Fragransin B2

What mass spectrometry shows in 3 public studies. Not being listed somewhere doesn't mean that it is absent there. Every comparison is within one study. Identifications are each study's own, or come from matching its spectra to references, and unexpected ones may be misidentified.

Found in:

- several tissues (Callistemon rigidus)	1 study
- plant extract (Euphorbiaceae)	1 study
- plant tissue (Illicium henryi)	1 study
- plant tissue (Laurus nobilis)	1 study
- multiple tissues (Liriodendron chinense)	1 study
- several tissues (Nyssa sinensis)	1 study
- leaf (Piper)	1 study
- mixed tissues (Syzygium hancei)	1 study